Arabidopsis thaliana EXLA1 – Expansin-like A1

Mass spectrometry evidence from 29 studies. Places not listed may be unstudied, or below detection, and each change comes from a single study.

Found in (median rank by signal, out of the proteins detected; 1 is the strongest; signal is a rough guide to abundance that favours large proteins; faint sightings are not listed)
  cell suspension culture	rank 120 of 4800 (1 study)
  cultured cells	rank 520 of 3500 (3 studies, 67 to 540)
  seed	rank 1000 of 4400 (2 studies, 670 to 1400)
  root	rank 2200 of 6600 (3 studies, 1900 to 2500)
  seedling	rank 2100 of 5400 (5 studies, 1600 to 2700)
  leaf	rank 1700 of 3200 (5 studies, 390 to 1800)
  leaf epidermis	rank 1900 of 3700 (1 study)
  shoot	rank 2400 of 6100 (2 studies, 2200 to 2600)
  rosette	rank 1600 of 2500 (1 study)
  leaf epidermis (Arabidopsis thaliana with Fusarium graminearum)	rank 2300 of 3600 (1 study)
  whole plant	rank 3900 of 6500 (3 studies, 2700 to 5400)

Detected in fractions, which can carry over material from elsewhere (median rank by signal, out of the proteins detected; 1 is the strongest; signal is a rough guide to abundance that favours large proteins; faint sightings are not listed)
  rosette, apoplast	rank 65 of 820 (1 study)
  leaf, apoplastic fluid	rank 160 of 1300 (1 study)
  leaf apoplast, apoplastic fluid (Arabidopsis thaliana with Albugo candida)	rank 210 of 2000 (1 study)
  leaf apoplast, apoplastic fluid	rank 210 of 1400 (2 studies, 110 to 320)
  leaf apoplast, apoplastic fluid (Arabidopsis thaliana with Albugo laibachii)	rank 250 of 2000 (1 study)
  seed, polysomes	rank 880 of 5300 (1 study)
  seed, monosomes	rank 1300 of 6300 (1 study)

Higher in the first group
  apoplastic fluid from leaves of Arabidopsis thaliana; Albugo candida Nc2 infection (10 days) vs uninfected: 3× (n=3)
  seeds of Arabidopsis thaliana accession Cvi-0 vs seeds of Arabidopsis thaliana accession Col-0; Cvi-0 vs Col-0, imbibed seeds, monosomal fraction: 3.2× (n=3)
  Arabidopsis thaliana Col-0 plants; carbon starvation vs control with carbon: 11× (n=4)
  Arabidopsis thaliana Col-0 plants; nitrogen starvation vs control with nitrogen: 1.6× (n=4)
  Arabidopsis thaliana plants; carbon starvation vs control with carbon, in atg5 knockout: 9.6× (n=4)
  Arabidopsis thaliana plants; carbon starvation vs control with carbon, in atg7 knockout: 10× (n=4)
  Arabidopsis thaliana plants; carbon starvation vs control with carbon, in atg8 nine-gene mutant: 13× (n=4)

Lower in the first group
  leaves of 28-day-old Arabidopsis thaliana plants; pNHP1 line vs wild type: 2.6× (n=3)
  leaves of 28-day-old Arabidopsis thaliana plants; pNHP2 line vs wild type: 3.3× (n=3)
  whole seedlings of Arabidopsis thaliana Col-0 grown 3 days in the dark; 24 h white light vs 0 h (etiolated): 2.1× (n=3)
  whole seedlings of Arabidopsis thaliana Col-0 grown 3 days in the dark; 72 h white light vs 0 h (etiolated): 6.5× (n=3)
  whole seedlings of Arabidopsis thaliana Col-0 grown 3 days in the dark; 96 h white light vs 0 h (etiolated): 6.1× (n=3)